== Mus musculus Selenos, Selenoprotein S ==

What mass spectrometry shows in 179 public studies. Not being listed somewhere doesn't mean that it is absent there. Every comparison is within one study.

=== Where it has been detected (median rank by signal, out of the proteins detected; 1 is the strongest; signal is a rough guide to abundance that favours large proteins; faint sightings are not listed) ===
• small intestine epithelium; #630 of 4900 (1 study)
• mast cells; #1100 of 6600 (1 study)
• liver-recruited macrophages; #1200 of 4600 (1 study)
• pancreas; #1700 of 7400 (2 studies)
• Paneth cells (Mus musculus with Salmonella enterica); #1500 of 4600 (1 study)
• Paneth cells; #1600 of 4600 (1 study)
• cortico-hippocampal neurons; #1500 of 4000 (1 study)
• intestinal epithelial cells; #2100 of 7300 (1 study)
• γδT17 cells; #2100 of 6100 (1 study)
• visceral adipose tissue; #2600 of 8700 (1 study)
• subcutaneous adipose tissue; #2700 of 8700 (1 study)
• ileum; #2300 of 6100 (1 study)
• kidney tubules; #2300 of 6100 (2 studies, 2200 to 2500)
• round spermatids; #2400 of 6100 (2 studies, 2200 to 2500)
• peritoneal mast cells; #2100 of 4700 (1 study)
• splenic red pulp macrophages; #2500 of 6400 (1 study)
• alveolar type 2 cells; #2000 of 3700 (1 study)
• pancreatic cancer organoids; #2300 of 5100 (1 study)
• testis; #2600 of 6600 (6 studies, 1900 to 5000)
• peritoneal macrophages; #2700 of 6800 (1 study)
• proximal colon; #2600 of 5900 (1 study)
• gonadal white adipocytes; #2900 of 7600 (1 study)
• distal colon; #2600 of 6000 (1 study)
• alveolar macrophages; #2200 of 4000 (1 study)
• hepatocytes; #2800 of 6600 (3 studies, 1500 to 5300)
• submandibular gland; #2200 of 3900 (1 study)
• sublingual gland; #2200 of 3900 (1 study)
• morula; #2400 of 4300 (2 studies, 1000 to 3700)
• hematopoietic progenitor cells; #3000 of 6600 (1 study)
• fibroblasts; #3300 of 7900 (1 study)
• colon epithelial cells; #3300 of 7300 (2 studies, 2800 to 3800)
• peritoneal exudate cells; #2700 of 4700 (1 study)
• intestine; #3400 of 7800 (2 studies, 3400 to 3500)
• soleus muscle; #2700 of 4800 (1 study)
• colon epithelium (Mus musculus with Citrobacter rodentium); #3200 of 6300 (1 study)
• heart; #3200 of 5900 (2 studies, 2800 to 3500)
• retina; #3200 of 6100 (2 studies, 2600 to 3800)
• primary myoblasts; #2700 of 4100 (1 study)
• aorta; #2900 of 4800 (1 study)
• striatum; #2900 of 4700 (1 study)
• gastric epithelial cells; #2800 of 4400 (1 study)
• stomach; #3800 of 7700 (3 studies, 3500 to 5600)
• colon; #4100 of 8800 (3 studies, 3900 to 5100)
• embryonic cerebral cortex; #3200 of 5300 (1 study)
• lung; #3600 of 6600 (9 studies, middle half 2000 to 4400)
• J774A.1 cells; #3400 of 5900 (1 study)
• embryonic fibroblasts; #3700 of 6700 (11 studies, middle half 2600 to 4100)
• ovary; #4000 of 7900 (1 study)
• liver; #3600 of 6300 (32 studies, middle half 3000 to 4200)
• spleen; #4100 of 8200 (4 studies, 4000 to 5400)
• spinal cord macrophages; #4100 of 8400 (1 study)
• embryonic stem cells; #3300 of 5200 (4 studies, 2600 to 4100)
• astrocytes; #3800 of 6800 (2 studies, 2600 to 5000)
• lung tumor; #3500 of 5500 (1 study)
• cytotoxic T cells; #3800 of 6700 (4 studies, 2000 to 4100)
• hippocampal neurons; #4300 of 8000 (1 study)
• MutuDC cells; #3800 of 6400 (1 study)
• marginal zone B cells; #3400 of 4900 (1 study)
• splenic marginal zone B cells; #3400 of 4900 (1 study)
• spermatocytes; #4000 of 7000 (1 study)
• large intestine; #4200 of 7300 (1 study)
• embryo; #3800 of 5700 (1 study)
• bone marrow-derived macrophages; #4000 of 6300 (3 studies, 3300 to 4100)
• microglia; #4300 of 7200 (4 studies, 3900 to 4900)
• spleen B cells; #3900 of 5900 (2 studies, 3600 to 4200)
• glomerulus; #4300 of 7200 (2 studies, 3000 to 5600)
• MIN6 cells; #4600 of 8300 (1 study)
• cerebellum; #4200 of 7000 (2 studies, 3800 to 4600)
• femur; #4000 of 6200 (1 study)
• sciatic nerve; #4300 of 7100 (2 studies, 4100 to 4400)
• CD8+ T cells; #4200 of 6800 (9 studies, middle half 3300 to 4300)
• CD4+ T cells; #4400 of 7400 (3 studies, 4100 to 5000)
• BV-2 cells; #4100 of 6200 (3 studies, 3200 to 4300)
• CGR8 cells; #4100 of 6000 (1 study)
• B cells; #4400 of 6800 (2 studies, 3500 to 5200)
• kidney; #4400 of 6800 (7 studies, 2700 to 5400)
• cultured microglia; #4500 of 7000 (1 study)
• lung fibroblasts; #4500 of 7100 (1 study)
• Th2 cells; #4600 of 7200 (1 study)
• forearm bone; #4400 of 6400 (1 study)
• spinal cord stem cell cultures; #5000 of 7700 (1 study)
• Hepa 1-6 cells; #5000 of 7800 (1 study)
• activated B cells; #5000 of 7800 (2 studies, 4300 to 5700)
• glomeruli; #5700 of 9700 (1 study)
• spermatogonia; #4900 of 7300 (1 study)
• blood progenitor cells; #5300 of 8300 (1 study)
• dorsal root ganglion; #5500 of 8800 (2 studies, 5500 to 5600)
• T cells; #5100 of 7400 (1 study)
• thymus; #5200 of 7900 (2 studies, 5100 to 5400)
• brain; #5600 of 8500 (4 studies, 4700 to 6500)
• kidney glomerulus; #5700 of 8800 (1 study)
• cerebral cortex; #5700 of 8600 (1 study)
• cortical neurons; #6000 of 8600 (1 study)
• hepatoma cells; #6000 of 8600 (1 study)

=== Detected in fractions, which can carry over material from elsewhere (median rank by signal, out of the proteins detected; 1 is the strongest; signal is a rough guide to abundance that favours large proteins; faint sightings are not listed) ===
• bone marrow, membranes; #1800 of 8500 (1 study)

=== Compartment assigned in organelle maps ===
• endoplasmic reticulum and golgi apparatus; E14TG2a cells
• endoplasmic reticulum; cortical neurons

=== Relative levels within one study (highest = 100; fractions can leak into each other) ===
• liver 100, kidney 72, brain 47

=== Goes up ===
• LPS + IL-4 stimulation vs naive, in primary B cells from mouse lymph nodes, activated in culture: 1.6-fold (n=3)
• activated vs naive, in primary B cells from mouse lymph nodes: 3.2-fold (n=3)
• LPS and IL-4 (24 h) vs naive, in CD19+ B cells sorted from lymph nodes of adult C57BL/6 mice: 2.1-fold (n=3)
• anti-IgM (40 h) vs naive, in B cells purified from lymph nodes of adult C57BL/6 mice: 1.7-fold (n=3)
• FOXK1 overexpression vs empty vector, both activated with CD3/CD28 for 24 h, in primary CD4+ T cells from mice transduced with a Foxk1 vector vs primary CD4+ T cells from mice transduced with an empty vector: 1.6-fold (n=4)
• CD3/CD28 activation for 24 h vs non-stimulated, empty vector, in primary CD4+ T cells from mice transduced with an empty vector: 2.1-fold (n=4)
• CD3/CD28 activation for 48 h vs non-stimulated, empty vector, in primary CD4+ T cells from mice transduced with an empty vector: 2.9-fold (n=4)
• 2i + LIF medium vs serum + LIF medium, in 46C mouse embryonic stem cells: 2.7-fold (n=2)
• Elp3 knockout vs control, both DMSO, in mouse EPP2 pancreatic cancer cells with doxycycline-induced Cas9: 1.8-fold (n=5)
• Elp3 knockout vs control, both with 50 nM rapamycin, in mouse EPP2 pancreatic cancer cells with doxycycline-induced Cas9: 1.6-fold (n=5)
• 48 h vs 0 h, in mouse embryonic stem cell-derived gastruloids: 2.5-fold (n=3)
• 72 h vs 0 h, in mouse embryonic stem cell-derived gastruloids: 2.5-fold (n=3)
• 96 h vs 0 h, in mouse embryonic stem cell-derived gastruloids: 2.4-fold (n=3)
• 120 h vs 0 h, in mouse embryonic stem cell-derived gastruloids: 1.6-fold (n=3)
• 6-AN/Cys@ZIF-8 (24 h) vs untreated, in mouse Hepa1-6 hepatoma cells: 2.7-fold (n=4)
• LPS (24 h) vs untreated, in wild type cells, in immortalized adult-derived mouse microglial (IMG) cells: 2.2-fold (n=3)
• LPS (12 h) vs untreated, in immortalised bone marrow-derived macrophages (iBMDM) from mice, control sgRNA: 1.6-fold (n=4)
• LPS (24 h) vs untreated, in immortalized mouse macrophages (wild type): 2.4-fold (n=3)
• LPS (6 h) vs untreated, in MARCKS knockout cells, in immortalized mouse macrophages with CRISPR MARCKS knockout: 2.3-fold (n=3)
• LPS (24 h) vs untreated, in MARCKS knockout cells, in immortalized mouse macrophages with CRISPR MARCKS knockout: 3.2-fold (n=3)
• differentiated enterocyte-like state (Wnt inhibition with IWP-2) vs crypt-like state (Wnt stimulation with CHIR99021), in mini-gut organoids grown from mouse Lgr5+ intestinal stem cells in Matrigel: 3.9-fold (n=3)
• differentiated (Wnt inhibition, IWP-2) vs crypt-like (Wnt stimulation, CHIR99021), in mini-gut organoids grown in Matrigel from mouse Lgr5+ intestinal stem cells: 3.7-fold (n=3)
• Slc33a1 knockout with empty vector vs Slc33a1 cDNA add-back, in Slc33a1 knockout KPK mouse lung cancer cells: 1.8-fold (n=3)
• late 2-cell embryo vs late 1-cell embryo, in mouse oocytes and preimplantation embryos: 3.5-fold (n=3)
• DEN-induced tumor vs saline-treated liver, in mitochondria isolated from liver of adult C3H/HeJ mice: 3.9-fold (n=8)
• DEN-induced tumor vs nontumor tissue of DEN-treated mice, in mitochondria isolated from liver of adult C3H/HeJ mice: 3.7-fold (n=9)
• IgE and IL-4 vs untreated, in cultured primary mouse mast cells: 1.7-fold (n=4)
• siRNA knockdown vs negative control siRNA, in cultured NG2-positive pericytes from mouse skin: quantified only in siRNA (n=3)
• ERK inhibitor (24 h) vs DMSO, in primary myoblasts isolated from mouse gastrocnemius muscle and expanded in culture: 2.1-fold (n=3)
• LPS vs untreated, in ROSA control knockout cells, in RAW264.7-Dox-Cas9 mouse macrophage cells with Cas9 induced by doxycycline: 1.9-fold (n=3)
• zygotene vs leptotene spermatocytes, in sorted male germ cells from mouse testis: 2-fold (n=3)
• 4 weeks vs 1 week of age, in spleen of C57BL/6J mice: 1.9-fold (n=10)
• hypoxia vs normoxia, wild type, in murine T cells: 1.7-fold (n=4)

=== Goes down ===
• cycloheximide vs none, during 4.5 h anti-CD3 restimulation, wild type, in in vitro activated cytotoxic T lymphocytes from mouse, maintained in IL-2: 2.3-fold (n=4)
• cycloheximide vs none, during 4.5 h anti-CD3 restimulation, Usp30 knockout, in in vitro activated cytotoxic T lymphocytes from mouse, maintained in IL-2: 1.7-fold (n=4)
• day 3 vs day 0 of reprogramming, wild-type, in mouse embryonic fibroblasts and early iPSC colonies during reprogramming with Yamanaka factors: 2.5-fold (n=3)
• day 3 vs day 0 of reprogramming, CYLD-deficient, in mouse embryonic fibroblasts and early iPSC colonies during reprogramming with Yamanaka factors: 2.3-fold (n=3)
• CHIR99021 only (PD0325901 withdrawn) for 3 days vs 2iL, in mouse E14Tg2a embryonic stem cells: 2.5-fold (n=3)
• 50 nM rapamycin (40 h) vs DMSO in Elp3 knockout cells, in mouse EPP2 pancreatic cancer cells with doxycycline-induced Cas9: 1.5-fold (n=5)
• cerulein-induced acute pancreatitis vs sham, in pancreas of mice: 1.7-fold (n=6)
• 14-week-old vs 4-week-old females, in paw skin (dermis and epidermis) of C57BL/6J mice: 2.5-fold (n=4)

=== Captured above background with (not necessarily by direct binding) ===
• APEX2-CDK3 proximity labeling vs control AAV, in biotin-phenol proximity-labeled streptavidin pull-downs from AAV-infected primary mouse cortical neurons: quantified only in APEX2-CDK3 (n=3)
• anti-IgLON5 antibody-induced IgLON5 cluster proximity labeling vs control IgG labeling, in primary hippocampal neurons from wild-type neonatal mice cultured to DIV12, biotinylated by antibody-guided proximity labeling: quantified only in anti-IgLON5 (n=4)

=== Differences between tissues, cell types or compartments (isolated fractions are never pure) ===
• kidney vs brain, in Mus musculus: 1.5-fold higher (n=2)
• liver vs brain, in Mus musculus: 2.1-fold higher (n=2)
• lung vs liver, ZT10, in Mus musculus nuclear extract: 2.4-fold higher (n=3)
• pDC vs cDC1, in Mus musculus: 3.3-fold higher (n=4)
• pDC vs cDC2, in Mus musculus: 2.8-fold higher (n=4)